**Proteome of isoprene-emitting transgenic Arabidopsis thaliana rosette leaves under well-watered conditions (1 to 259 of 2598)**

Arabidopsis does not naturally emit isoprene. These plants carry an isoprene synthase gene from Eucalyptus globulus, which turns dimethylallyl diphosphate from the plastid MEP pathway into isoprene. Rosette leaves of six-week-old, well-watered plants were harvested, and whole leaf protein was measured by label-free LC-MS/MS.

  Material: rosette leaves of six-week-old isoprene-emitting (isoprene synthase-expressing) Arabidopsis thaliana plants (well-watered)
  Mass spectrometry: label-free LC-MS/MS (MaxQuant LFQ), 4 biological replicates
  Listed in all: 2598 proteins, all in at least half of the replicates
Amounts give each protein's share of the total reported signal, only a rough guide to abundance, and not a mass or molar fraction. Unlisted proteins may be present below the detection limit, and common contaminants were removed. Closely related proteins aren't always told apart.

| rank | symbol | protein id | protein | share (ppm) | found in |
| --- | --- | --- | --- | --- | --- |
| 1 | rbcL | O03042 | Ribulose bisphosphate carboxylase large chain | 110000 | 4/4 |
| 2 | RBCS-2B/RBCS-3B | P10797 | Ribulose bisphosphate carboxylase small subunit 2B, chloroplastic | 30000 | 4/4 |
| 3 | atpB | P19366 | ATP synthase subunit beta, chloroplastic | 25000 | 4/4 |
| 4 | psbC | P56778 | Photosystem II CP43 reaction center protein | 19000 | 4/4 |
| 5 | AT2G34420.1 | AT2G34420.1 |  | 19000 | 4/4 |
| 6 | RCA | P10896 | Ribulose bisphosphate carboxylase/oxygenase activase, chloroplastic | 18000 | 4/4 |
| 7 | PSBO1 | P23321 | Oxygen-evolving enhancer protein 1-1, chloroplastic | 16000 | 4/4 |
| 8 | RBCS-1A | P10795 | Ribulose bisphosphate carboxylase small subunit 1A, chloroplastic | 13000 | 4/4 |
| 9 | psbB | P56777 | Photosystem II CP47 reaction center protein | 12000 | 4/4 |
| 10 | psaD1/PSAD2 | Q9S7H1 | Photosystem I reaction center subunit II-1, chloroplastic | 12000 | 4/4 |
| 11 | GAPB | P25857 | Glyceraldehyde-3-phosphate dehydrogenase GAPB, chloroplastic | 11000 | 4/4 |
| 12 | PGK1 | Q9LD57 | Phosphoglycerate kinase 1, chloroplastic | 11000 | 4/4 |
| 13 | psbD | P56761 | Photosystem II D2 protein | 11000 | 4/4 |
| 14 | FBA2 | Q944G9 | Fructose-bisphosphate aldolase 2, chloroplastic | 11000 | 4/4 |
| 15 | LHCB5 | Q9XF89 | Chlorophyll a-b binding protein CP26, chloroplastic | 11000 | 4/4 |
| 16 | LHCB4.2 | Q9XF88 | Chlorophyll a-b binding protein CP29.2, chloroplastic | 9500 | 4/4 |
| 17 | GAPA1 | P25856 | Glyceraldehyde-3-phosphate dehydrogenase GAPA1, chloroplastic | 8900 | 4/4 |
| 18 | psaA | P56766 | Photosystem I P700 chlorophyll a apoprotein A1 | 8100 | 4/4 |
| 19 | TKL-1 | Q8RWV0 | Transketolase-1, chloroplastic | 7700 | 4/4 |
| 20 | ESM1 | Q9LJG3 | GDSL esterase/lipase ESM1 | 7300 | 4/4 |
| 21 | psaB | P56767 | Photosystem I P700 chlorophyll a apoprotein A2 | 7200 | 4/4 |
| 22 | psbA | P83755 | Photosystem II protein D1 | 7200 | 4/4 |
| 23 | AT1G15820.1 | AT1G15820.1 |  | 7100 | 4/4 |
| 24 | PSAF | Q9SHE8 | Photosystem I reaction center subunit III, chloroplastic | 6900 | 4/4 |
| 25 | BCA2 | P42737 | Beta carbonic anhydrase 2, chloroplastic | 6500 | 4/4 |
| 26 | TGG1 | P37702 | Myrosinase 1 | 6400 | 4/4 |
| 27 | At1g07930 | AT1G07930 | GTP binding Elongation factor Tu family protein | 5900 | 4/4 |
| 28 | ATPC1 | Q01908 | ATP synthase gamma chain 1, chloroplastic | 5700 | 4/4 |
| 29 | LHCB2.2/LHCB2.1/LHCB2.4 | Q9S7J7 | Chlorophyll a-b binding protein 2.2, chloroplastic | 5600 | 4/4 |
| 30 | LHCB4.1 | Q07473 | Chlorophyll a-b binding protein CP29.1, chloroplastic | 5600 | 4/4 |
| 31 | GLO1 | Q9LRR9 | Glycolate oxidase 1 | 5600 | 4/4 |
| 32 | MS1 | O50008 | 5-methyltetrahydropteroyltriglutamate--homocysteine methyltransferase 1 | 5400 | 4/4 |
| 33 | PSAL | Q9SUI4 | Photosystem I reaction center subunit XI, chloroplastic | 5100 | 4/4 |
| 34 | LHCA3 | Q9SY97 | Photosystem I chlorophyll a/b-binding protein 3-1, chloroplastic | 5000 | 4/4 |
| 35 | petA | P56771 | Cytochrome f | 4800 | 4/4 |
| 36 | LOX2 | P38418 | Lipoxygenase 2, chloroplastic | 4800 | 4/4 |
| 37 | At3g55800 | P46283 | Sedoheptulose-1,7-bisphosphatase, chloroplastic | 4800 | 4/4 |
| 38 | PSAE2 | Q9S714 | Photosystem I reaction center subunit IV B, chloroplastic | 4700 | 4/4 |
| 39 | GLN2 | Q43127 | Glutamine synthetase, chloroplastic/mitochondrial | 4500 | 4/4 |
| 40 | PSBQ1 | Q9XFT3 | Oxygen-evolving enhancer protein 3-1, chloroplastic | 4500 | 4/4 |
| 41 | BCA1 | P27140 | Beta carbonic anhydrase 1, chloroplastic | 4400 | 4/4 |
| 42 | GGAT1 | Q9LR30 | Glutamate--glyoxylate aminotransferase 1 | 4400 | 4/4 |
| 43 | CAT3 | Q42547 | Catalase-3 | 4100 | 4/4 |
| 44 | SAHH1 | O23255 | Adenosylhomocysteinase 1 | 3900 | 4/4 |
| 45 | At1g32060 | P25697 | Phosphoribulokinase, chloroplastic | 3900 | 4/4 |
| 46 | ATPA | P92549 | ATP synthase subunit alpha, mitochondrial | 3900 | 4/4 |
| 47 | TUFA | P17745 | Elongation factor Tu, chloroplastic | 3900 | 4/4 |
| 48 | GAPC1 | P25858 | Glyceraldehyde-3-phosphate dehydrogenase GAPC1, cytosolic | 3800 | 4/4 |
| 49 | FBA1 | Q9SJU4 | Fructose-bisphosphate aldolase 1, chloroplastic | 3800 | 4/4 |
| 50 | GLU1 | Q9ZNZ7 | Ferredoxin-dependent glutamate synthase 1, chloroplastic/mitochondrial | 3700 | 4/4 |
| 51 | LOS1 | Q9ASR1 | Elongation factor 2 | 3600 | 4/4 |
| 52 | At5g08690/At5g08670/At5g08680 | P83484 | ATP synthase subunit beta-2, mitochondrial | 3400 | 4/4 |
| 53 | CLPC1 | Q9FI56 | Chaperone protein ClpC1, chloroplastic | 3100 | 4/4 |
| 54 | GLDP1 | Q94B78 | Glycine dehydrogenase (decarboxylating) 1, mitochondrial | 3100 | 4/4 |
| 55 | PSBP1 | Q42029 | Oxygen-evolving enhancer protein 2-1, chloroplastic | 2800 | 4/4 |
| 56 | HSP70-1 | P22953 | Heat shock 70 kDa protein 1 | 2700 | 4/4 |
| 57 | VHA-A | O23654 | V-type proton ATPase catalytic subunit A | 2700 | 4/4 |
| 58 | PSAE1 | Q9S831 | Photosystem I reaction center subunit IV A, chloroplastic | 2700 | 4/4 |
| 59 | SHM1 | Q9SZJ5 | Serine hydroxymethyltransferase 1, mitochondrial | 2700 | 4/4 |
| 60 | PSBQ2 | Q41932 | Oxygen-evolving enhancer protein 3-2, chloroplastic | 2600 | 4/4 |
| 61 | HPR | Q9C9W5 | Glycerate dehydrogenase HPR, peroxisomal | 2600 | 4/4 |
| 62 | AAC1 | P31167 | ADP,ATP carrier protein 1, mitochondrial | 2500 | 4/4 |
| 63 | CSP41B | Q9SA52 | Chloroplast stem-loop binding protein of 41 kDa b, chloroplastic | 2500 | 4/4 |
| 64 | PTAC16 | Q9STF2 | Protein PLASTID TRANSCRIPTIONALLY ACTIVE 16, chloroplastic | 2400 | 4/4 |
| 65 | PSBS | Q9XF91 | Photosystem II 22 kDa protein, chloroplastic | 2400 | 4/4 |
| 66 | CFBP1 | P25851 | Fructose-1,6-bisphosphatase 1, chloroplastic | 2300 | 4/4 |
| 67 | AGT1 | Q56YA5 | Serine--glyoxylate aminotransferase | 2100 | 4/4 |
| 68 | FBA8 | Q9LF98 | Fructose-bisphosphate aldolase 8, cytosolic | 2100 | 4/4 |
| 69 | ACT7 | P53492 | Actin-7 | 2100 | 4/4 |
| 70 | LFNR2 | Q8W493 | Ferredoxin--NADP reductase, leaf isozyme 2, chloroplastic | 2000 | 4/4 |
| 71 | LFNR1 | Q9FKW6 | Ferredoxin--NADP reductase, leaf isozyme 1, chloroplastic | 2000 | 4/4 |
| 72 | FTSH2 | O80860 | ATP-dependent zinc metalloprotease FTSH 2, chloroplastic | 2000 | 4/4 |
| 73 | FTSH1 | Q39102 | ATP-dependent zinc metalloprotease FTSH 1, chloroplastic | 2000 | 4/4 |
| 74 | CAS | Q9FN48 | Calcium sensing receptor, chloroplastic | 2000 | 4/4 |
| 75 | GAPA2 | Q9LPW0 | Glyceraldehyde-3-phosphate dehydrogenase GAPA2, chloroplastic | 1900 | 4/4 |
| 76 | At4g32260 | AT4G32260 | ATPase b'-subunit | 1900 | 4/4 |
| 77 | CPN60A1 | P21238 | Chaperonin 60 subunit alpha 1, chloroplastic | 1900 | 4/4 |
| 78 | TGG2 | Q9C5C2 | Myrosinase 2 | 1900 | 4/4 |
| 79 | GRF1 | P42643 | 14-3-3-like protein GF14 chi | 1900 | 4/4 |
| 80 | psaC | P62090 | Photosystem I iron-sulfur center | 1900 | 4/4 |
| 81 | CYP20-3 | P34791 | Peptidyl-prolyl cis-trans isomerase CYP20-3, chloroplastic | 1800 | 4/4 |
| 82 | GSTF9 | O80852 | Glutathione S-transferase F9 | 1800 | 4/4 |
| 83 | LHCB3 | Q9S7M0 | Chlorophyll a-b binding protein 3, chloroplastic | 1800 | 4/4 |
| 84 | CTIMC | P48491 | Triosephosphate isomerase, cytosolic | 1800 | 4/4 |
| 85 | HSP70-6 | Q9STW6 | Heat shock 70 kDa protein 6, chloroplastic | 1800 | 4/4 |
| 86 | BAS1 | Q96291 | 2-Cys peroxiredoxin BAS1, chloroplastic | 1800 | 4/4 |
| 87 | ENO2 | P25696 | Bifunctional enolase 2/transcriptional activator | 1700 | 4/4 |
| 88 | MDH1 | P93819 | Malate dehydrogenase 1, cytoplasmic | 1700 | 4/4 |
| 89 | petC | Q9ZR03 | Cytochrome b6-f complex iron-sulfur subunit, chloroplastic | 1700 | 4/4 |
| 90 | GDCST | O65396 | Aminomethyltransferase, mitochondrial | 1700 | 4/4 |
| 91 | CPN60B1 | P21240 | Chaperonin 60 subunit beta 1, chloroplastic | 1700 | 4/4 |
| 92 | BIP2 | Q39043 | Heat shock 70 kDa protein BIP2 | 1600 | 4/4 |
| 93 | At1g50010 | AT1G50010 | Putative tubulin alpha-2/alpha-4 chain | 1600 | 4/4 |
| 94 | PSAN | P49107 | Photosystem I reaction center subunit N, chloroplastic | 1600 | 4/4 |
| 95 | DRT112 | P42699 | Plastocyanin major isoform, chloroplastic | 1600 | 4/4 |
| 96 | CPK11/CPK4 | Q39016 | Calcium-dependent protein kinase 11 | 1600 | 3/4 |
| 97 | HSP90-2 | P55737 | Heat shock protein 90-2 | 1600 | 4/4 |
| 98 | AHA1 | P20649 | ATPase 1, plasma membrane-type | 1600 | 4/4 |
| 99 | ANN1 | Q9SYT0 | Annexin D1 | 1500 | 4/4 |
| 100 | ARP1 | P17094 | Large ribosomal subunit protein uL3z | 1500 | 4/4 |
| 101 | atpF | P56759 | ATP synthase subunit b, chloroplastic | 1500 | 4/4 |
| 102 | petB | P56773 | Cytochrome b6 | 1400 | 4/4 |
| 103 | CYP74A | Q96242 | Allene oxide synthase, chloroplastic | 1400 | 4/4 |
| 104 | GLO2 | Q9LRS0 | Glycolate oxidase 2 | 1400 | 4/4 |
| 105 | VHA-B1/VHA-B3 | P11574 | V-type proton ATPase subunit B1 | 1400 | 4/4 |
| 106 | APS1 | P55228 | Glucose-1-phosphate adenylyltransferase small subunit, chloroplastic | 1400 | 4/4 |
| 107 | AT5G36790.3 | AT5G36790.3 |  | 1300 | 4/4 |
| 108 | PRXIIE | Q949U7 | Peroxiredoxin-2E, chloroplastic | 1300 | 4/4 |
| 109 | GSTF2/GSTF3 | P46422 | Glutathione S-transferase F2 | 1300 | 4/4 |
| 110 | At1g53240 | Q9ZP06 | Malate dehydrogenase 1, mitochondrial | 1300 | 4/4 |
| 111 | EIF4A1/TIF4A-3 | P41376 | Eukaryotic initiation factor 4A-1 | 1300 | 4/4 |
| 112 | METK4 | Q9LUT2 | S-adenosylmethionine synthase 4 | 1300 | 4/4 |
| 113 | CSP41A | Q9LYA9 | Chloroplast stem-loop binding protein of 41 kDa a, chloroplastic | 1300 | 4/4 |
| 114 | GLP1 | P94040 | Germin-like protein subfamily 3 member 1 | 1300 | 4/4 |
| 115 | psbE | P56779 | Cytochrome b559 subunit alpha | 1300 | 4/4 |
| 116 | LHCB1.3 | P04778 | Chlorophyll a-b binding protein 1, chloroplastic | 1300 | 4/4 |
| 117 | At1g54780 | Q9ZVL6 | UPF0603 protein At1g54780, chloroplastic | 1200 | 4/4 |
| 118 | GSTU19 | Q9ZRW8 | Glutathione S-transferase U19 | 1200 | 4/4 |
| 119 | PRXQ | Q9LU86 | Peroxiredoxin Q, chloroplastic | 1200 | 4/4 |
| 120 | CPN20 | O65282 | 20 kDa chaperonin, chloroplastic | 1200 | 4/4 |
| 121 | ADK1 | Q9SF85 | Adenosine kinase 1 | 1200 | 4/4 |
| 122 | GAD2 | Q42472 | Glutamate decarboxylase 2 | 1200 | 4/4 |
| 123 | CHLP | Q9CA67 | Geranylgeranyl diphosphate reductase, chloroplastic | 1200 | 4/4 |
| 124 | RBCS-1B | P10796 | Ribulose bisphosphate carboxylase small subunit 1B, chloroplastic | 1200 | 4/4 |
| 125 | PMDH2 | Q9ZP05 | Malate dehydrogenase 2, peroxisomal | 1200 | 4/4 |
| 126 | LTP1 | Q42589 | Non-specific lipid-transfer protein 1 | 1200 | 4/4 |
| 127 | CORI3 | Q9SUR6 | Cystine lyase CORI3 | 1200 | 4/4 |
| 128 | DGR2 | Q94F20 | Protein DUF642 L-GALACTONO-1,4-LACTONE-RESPONSIVE GENE 2 | 1200 | 4/4 |
| 129 | RPS4B/RPS4A | P49204 | Small ribosomal subunit protein eS4y | 1100 | 4/4 |
| 130 | VHA-E1 | Q39258 | V-type proton ATPase subunit E1 | 1100 | 4/4 |
| 131 | At3g20820 | AT3G20820 | Leucine-rich repeat-containing N-terminal plant-type domain-containing protein | 1100 | 4/4 |
| 132 | CHC1 | Q0WNJ6 | Clathrin heavy chain 1 | 1100 | 4/4 |
| 133 | PSBR | P27202 | Photosystem II 10 kDa polypeptide, chloroplastic | 1100 | 4/4 |
| 134 | UGP2 | Q9M9P3 | UTP--glucose-1-phosphate uridylyltransferase 2 | 1100 | 4/4 |
| 135 | CAT2 | P25819 | Catalase-2 | 1100 | 4/4 |
| 136 | PCAP1 | Q96262 | Plasma membrane-associated cation-binding protein 1 | 1100 | 4/4 |
| 137 | STR4 | Q9M158 | Rhodanese-like domain-containing protein 4, chloroplastic | 1100 | 4/4 |
| 138 | PPC2 | Q5GM68 | Phosphoenolpyruvate carboxylase 2 | 1100 | 4/4 |
| 139 | LHCA4 | P27521 | Chlorophyll a-b binding protein 4, chloroplastic | 1100 | 4/4 |
| 140 | ATPD | Q9SSS9 | ATP synthase subunit delta, chloroplastic | 1100 | 4/4 |
| 141 | PHS2 | Q9SD76 | Alpha-glucan phosphorylase 2, cytosolic | 1100 | 4/4 |
| 142 | MDAR1 | Q9LFA3 | Monodehydroascorbate reductase 1, peroxisomal | 1100 | 4/4 |
| 143 | PATL1 | Q56WK6 | Patellin-1 | 1100 | 4/4 |
| 144 | PETs | Q9SZD6 | Polyprotein of EF-Ts, chloroplastic | 1100 | 4/4 |
| 145 | At2g37660 | O80934 | Uncharacterized protein At2g37660, chloroplastic | 1000 | 4/4 |
| 146 | GSA2 | Q42522 | Glutamate-1-semialdehyde 2,1-aminomutase 2, chloroplastic | 1000 | 4/4 |
| 147 | PREP1 | Q9LJL3 | Presequence protease 1, chloroplastic/mitochondrial | 1000 | 4/4 |
| 148 | HCF136 | O82660 | Photosystem II stability/assembly factor HCF136, chloroplastic | 1000 | 4/4 |
| 149 | CICDH | Q9SRZ6 | Cytosolic isocitrate dehydrogenase [NADP] | 1000 | 4/4 |
| 150 | RPS1 | Q93VC7 | Small ribosomal subunit protein bS1c | 1000 | 4/4 |
| 151 | PLDALPHA1 | Q38882 | Phospholipase D alpha 1 | 1000 | 4/4 |
| 152 | At1g57720 | Q9FVT2 | Probable elongation factor 1-gamma 2 | 1000 | 4/4 |
| 153 | RPI3 | Q9S726 | Probable ribose-5-phosphate isomerase 3, chloroplastic | 990 | 4/4 |
| 154 | RPSaA | Q08682 | Small ribosomal subunit protein uS2z | 980 | 4/4 |
| 155 | RPL4A | Q9SF40 | Large ribosomal subunit protein uL4z | 980 | 4/4 |
| 156 | CPEFG | Q9SI75 | Elongation factor G, chloroplastic | 980 | 4/4 |
| 157 | AT2G34430.1 | AT2G34430.1 |  | 970 | 4/4 |
| 158 | PORB | P21218 | Protochlorophyllide reductase B, chloroplastic | 970 | 4/4 |
| 159 | ADG2 | P55229 | Glucose-1-phosphate adenylyltransferase large subunit 1, chloroplastic | 970 | 4/4 |
| 160 | ARF1 | P36397 | ADP-ribosylation factor 1 | 960 | 4/4 |
| 161 | RPL18B | P42791 | Large ribosomal subunit protein eL18y | 950 | 4/4 |
| 162 | GSTF10 | P42761 | Glutathione S-transferase F10 | 940 | 4/4 |
| 163 | TL29 | P82281 | Thylakoid lumenal 29 kDa protein, chloroplastic | 930 | 4/4 |
| 164 | At1g29670 | Q9C7N4 | GDSL esterase/lipase At1g29670 | 920 | 4/4 |
| 165 | ACT2 | Q96292 | Actin-2 | 910 | 4/4 |
| 166 | NDK1 | P39207 | Nucleoside diphosphate kinase 1 | 910 | 4/4 |
| 167 | RPL3A | Q9SKX4 | Large ribosomal subunit protein uL3c | 900 | 4/4 |
| 168 | THF1 | Q9SKT0 | Protein THYLAKOID FORMATION 1, chloroplastic | 900 | 4/4 |
| 169 | RACK1A | O24456 | Small ribosomal subunit protein RACK1z | 900 | 4/4 |
| 170 | ABCG36 | Q9XIE2 | ABC transporter G family member 36 | 900 | 4/4 |
| 171 | GWD1 | Q9SAC6 | Alpha-glucan water dikinase 1, chloroplastic | 890 | 4/4 |
| 172 | TIM | Q9SKP6 | Triosephosphate isomerase, chloroplastic | 860 | 4/4 |
| 173 | PSBO2 | Q9S841 | Oxygen-evolving enhancer protein 1-2, chloroplastic | 850 | 4/4 |
| 174 | PPA6 | Q9LXC9 | Soluble inorganic pyrophosphatase 6, chloroplastic | 850 | 4/4 |
| 175 | GRF10 | P48347 | 14-3-3-like protein GF14 epsilon | 850 | 4/4 |
| 176 | APX1 | Q05431 | L-ascorbate peroxidase 1, cytosolic | 850 | 4/4 |
| 177 | RPS9B | Q9LXG1 | Small ribosomal subunit protein uS4z | 850 | 4/4 |
| 178 | ASP5 | P46248 | Aspartate aminotransferase, chloroplastic | 850 | 4/4 |
| 179 | GRF6 | P48349 | 14-3-3-like protein G-BOX factor 14 lambda | 830 | 4/4 |
| 180 | TPT | Q9ZSR7 | Triose phosphate/phosphate translocator TPT, chloroplastic | 830 | 4/4 |
| 181 | HEMC | Q43316 | Porphobilinogen deaminase, chloroplastic | 830 | 4/4 |
| 182 | OSCA3.1 | Q9C8G5 | Hyperosmolality-gated Ca2+ permeable channel 3.1 | 820 | 4/4 |
| 183 | DHAR1 | Q9FWR4 | Glutathione S-transferase DHAR1, mitochondrial | 820 | 4/4 |
| 184 | AVP1 | P31414 | Pyrophosphate-energized vacuolar membrane proton pump 1 | 820 | 4/4 |
| 185 | MTHFR1 | Q9SE60 | Methylenetetrahydrofolate reductase (NADH) 1 | 810 | 4/4 |
| 186 | RBG7 | Q03250 | Glycine-rich RNA-binding protein 7 | 810 | 4/4 |
| 187 | PIP2-1 | P43286 | Aquaporin PIP2-1 | 800 | 4/4 |
| 188 | RPL13B | P41127 | Large ribosomal subunit protein eL13z | 800 | 4/4 |
| 189 | CPN60 | P29197 | Chaperonin CPN60, mitochondrial | 800 | 4/4 |
| 190 | CSD1 | P24704 | Superoxide dismutase [Cu-Zn] 1 | 790 | 4/4 |
| 191 | TUBB4 | P24636 | Tubulin beta-4 chain | 780 | 4/4 |
| 192 | PAP6 | Q9LW57 | Plastid-lipid-associated protein 6, chloroplastic | 780 | 4/4 |
| 193 | XTH4 | Q39099 | Xyloglucan endotransglucosylase/hydrolase protein 4 | 770 | 4/4 |
| 194 | At3g47520 | Q9SN86 | Malate dehydrogenase, chloroplastic | 770 | 4/4 |
| 195 | CSD2 | O78310 | Superoxide dismutase [Cu-Zn] 2, chloroplastic | 770 | 4/4 |
| 196 | RPL12B/RPL12A/RPL12C | Q9LFH5 | Large ribosomal subunit protein uL11y | 770 | 4/4 |
| 197 | At1g70730 | Q9SGC1 | Probable phosphoglucomutase, cytoplasmic 2 | 760 | 4/4 |
| 198 | RPL8A | P46286 | Large ribosomal subunit protein uL2z | 760 | 4/4 |
| 199 | ADH2 | Q96533 | Alcohol dehydrogenase class-3 | 760 | 4/4 |
| 200 | FDH1 | Q9S7E4 | Formate dehydrogenase, chloroplastic/mitochondrial | 760 | 4/4 |
| 201 | RPS2C | P49688 | Small ribosomal subunit protein uS5x | 760 | 4/4 |
| 202 | CYP38 | Q9SSA5 | Peptidyl-prolyl cis-trans isomerase CYP38, chloroplastic | 760 | 4/4 |
| 203 | rps7-A | P61841 | Small ribosomal subunit protein uS7cz/uS7cy | 750 | 4/4 |
| 204 | PORC | O48741 | Protochlorophyllide reductase C, chloroplastic | 750 | 4/4 |
| 205 | OASA1 | P47998 | Cysteine synthase 1 | 740 | 4/4 |
| 206 | RPL12C/RPL12A | P36212 | Large ribosomal subunit protein bL12cx | 740 | 4/4 |
| 207 | MPT3 | Q9FMU6 | Mitochondrial phosphate carrier protein 3, mitochondrial | 730 | 4/4 |
| 208 | RPL1 | Q9LY66 | Large ribosomal subunit protein uL1c | 730 | 4/4 |
| 209 | PME3 | O49006 | Pectinesterase/pectinesterase inhibitor 3 | 730 | 4/4 |
| 210 | NIT1 | P32961 | Nitrilase 1 | 730 | 4/4 |
| 211 | RPL15 | P25873 | Large ribosomal subunit protein uL15c | 720 | 4/4 |
| 212 | RPS18A | P34788 | Small ribosomal subunit protein uS13z/uS13y/uS13x | 720 | 4/4 |
| 213 | PDIL1-1 | Q9XI01 | Protein disulfide isomerase-like 1-1 | 720 | 4/4 |
| 214 | GSTU20 | Q8L7C9 | Glutathione S-transferase U20 | 720 | 4/4 |
| 215 | MDAR5 | P92947 | Monodehydroascorbate reductase, chloroplastic/mitochondrial | 720 | 4/4 |
| 216 | RPL7B | P60040 | Large ribosomal subunit protein uL30y | 710 | 4/4 |
| 217 | APXT | Q42593 | L-ascorbate peroxidase T, chloroplastic | 710 | 4/4 |
| 218 | HCF244 | O65502 | Protein HIGH CHLOROPHYLL FLUORESCENCE PHENOTYPE 244, chloroplastic | 710 | 4/4 |
| 219 | RPL9B | P49209 | Large ribosomal subunit protein uL6z/uL6y | 710 | 4/4 |
| 220 | PGK3 | Q9SAJ4 | Phosphoglycerate kinase 3, cytosolic | 700 | 4/4 |
| 221 | PGMP | Q9SCY0 | Phosphoglucomutase, chloroplastic | 700 | 4/4 |
| 222 | RPS3B | Q9M339 | Small ribosomal subunit protein uS3y | 700 | 4/4 |
| 223 | NADP-ME2 | Q9LYG3 | NADP-dependent malic enzyme 2 | 690 | 4/4 |
| 224 | atpE | P09468 | ATP synthase epsilon chain, chloroplastic | 690 | 4/4 |
| 225 | VTE3 | Q9LY74 | 2-methyl-6-phytyl-1,4-hydroquinone methyltransferase, chloroplastic | 690 | 4/4 |
| 226 | DTC | Q9C5M0 | Mitochondrial dicarboxylate/tricarboxylate transporter DTC | 690 | 4/4 |
| 227 | At1g07660 | P59259 | Histone H4 | 690 | 4/4 |
| 228 | FKBP65 | Q9FJL3 | Peptidyl-prolyl cis-trans isomerase FKBP65 | 690 | 3/4 |
| 229 | At1g78850/At1g78860 | Q9ZVA4 | EP1-like glycoprotein 3 | 680 | 4/4 |
| 230 | MPPbeta | Q42290 | Probable mitochondrial-processing peptidase subunit beta, mitochondrial | 680 | 4/4 |
| 231 | TCTP1 | P31265 | Translationally-controlled tumor protein 1 | 670 | 4/4 |
| 232 | LAP1 | P30184 | Leucine aminopeptidase 1 | 670 | 4/4 |
| 233 | GLYK | Q944I4 | D-glycerate 3-kinase, chloroplastic | 670 | 4/4 |
| 234 | RPL23AB/RPL23AA | Q9M3C3 | Large ribosomal subunit protein uL23y | 660 | 4/4 |
| 235 | LPD1 | Q9M5K3 | Dihydrolipoyl dehydrogenase 1, mitochondrial | 660 | 4/4 |
| 236 | RPS27AB/RPS27AC | P59232 | Ubiquitin-ribosomal protein eS31y fusion protein | 660 | 4/4 |
| 237 | PGRL1A | Q8H112 | PGR5-like protein 1A, chloroplastic | 660 | 4/4 |
| 238 | CURT1A | O04616 | Protein CURVATURE THYLAKOID 1A, chloroplastic | 650 | 4/4 |
| 239 | GSTF8 | Q96266 | Glutathione S-transferase F8, chloroplastic | 650 | 4/4 |
| 240 | TIG | Q8S9L5 | Trigger factor-like protein TIG, Chloroplastic | 650 | 4/4 |
| 241 | SHM4 | O23254 | Serine hydroxymethyltransferase 4 | 650 | 4/4 |
| 242 | ACO3 | Q9SIB9 | Aconitate hydratase 3, mitochondrial | 640 | 4/4 |
| 243 | RD21A | P43297 | Cysteine proteinase RD21A | 640 | 4/4 |
| 244 | OASB | P47999 | Cysteine synthase, chloroplastic/chromoplastic | 640 | 4/4 |
| 245 | PSAH1/PSAH2 | Q9SUI7 | Photosystem I reaction center subunit VI-1, chloroplastic | 640 | 4/4 |
| 246 | RPL15B/RPL15A | Q8VYF1 | Large ribosomal subunit protein eL15y | 640 | 4/4 |
| 247 | ALDH11A3 | Q1WIQ6 | NADP-dependent glyceraldehyde-3-phosphate dehydrogenase | 630 | 4/4 |
| 248 | CURT1B | Q8LCA1 | Protein CURVATURE THYLAKOID 1B, chloroplastic | 630 | 4/4 |
| 249 | CHLM | Q9SW18 | Magnesium protoporphyrin IX methyltransferase, chloroplastic | 630 | 4/4 |
| 250 | At4g23670 | AT4G23670 | Bet v I/Major latex protein domain-containing protein | 620 | 4/4 |
| 251 | RAN1/RAN3/RAN2 | P41916 | GTP-binding nuclear protein Ran-1 | 620 | 4/4 |
| 252 | ERD14 | P42763 | Dehydrin ERD14 | 620 | 4/4 |
| 253 | At1g33590 | AT1G33590 | Leucine-rich repeat (LRR) family protein | 620 | 4/4 |
| 254 | SIR | Q9LZ66 | Assimilatory sulfite reductase (ferredoxin), chloroplastic | 620 | 4/4 |
| 255 | At3g58610 | Q05758 | Ketol-acid reductoisomerase, chloroplastic | 610 | 4/4 |
| 256 | FTSH5 | Q9FH02 | ATP-dependent zinc metalloprotease FTSH 5, chloroplastic | 610 | 4/4 |
| 257 | CDC48A/CDC48E/CDC48D | P54609 | Cell division control protein 48 homolog A | 610 | 4/4 |
| 258 | RPS8A | Q93VG5 | Small ribosomal subunit protein eS8z | 610 | 4/4 |
| 259 | FBA6 | Q9SJQ9 | Fructose-bisphosphate aldolase 6, cytosolic | 600 | 4/4 |

Rubisco, photosystem cores, light-harvesting complexes and Calvin cycle enzymes dominate the top of the list, as in any photosynthetic leaf. Because the search used only Arabidopsis sequences, the eucalyptus isoprene synthase itself would not be identified here.